# Danio rerio tuba1a Tubulin alpha chain [Q6NWK7]

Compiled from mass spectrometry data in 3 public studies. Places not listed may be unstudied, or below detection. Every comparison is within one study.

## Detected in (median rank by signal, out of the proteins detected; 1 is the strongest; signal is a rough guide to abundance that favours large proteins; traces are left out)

- larva: #220 of 1300 (1 study)
- larval trunk: #1500 of 6800 (1 study)

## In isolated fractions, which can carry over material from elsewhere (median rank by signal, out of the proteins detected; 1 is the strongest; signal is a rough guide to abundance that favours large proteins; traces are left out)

- brain, myelin: #83 of 480 (1 study)